**agmat (Agmatinase, mitochondrial) in Danio rerio**

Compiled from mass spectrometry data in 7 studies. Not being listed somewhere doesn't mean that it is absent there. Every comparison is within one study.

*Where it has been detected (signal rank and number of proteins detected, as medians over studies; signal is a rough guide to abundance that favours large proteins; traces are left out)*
* liver [rank 120 of 3000 (2 studies, 55 to 180)]
* gastrointestinal tract [rank 120 of 1700 (1 study)]
* ventricle [rank 1600 of 5000 (1 study)]
* atrium [rank 2100 of 5300 (1 study)]
* larva [rank 2300 of 6000 (1 study)]
* larval trunk [rank 3500 of 6800 (1 study)]

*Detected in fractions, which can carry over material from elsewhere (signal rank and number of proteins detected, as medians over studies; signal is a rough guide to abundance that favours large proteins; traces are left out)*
* skeletal muscle, mitochondria [rank 200 of 1100 (1 study)]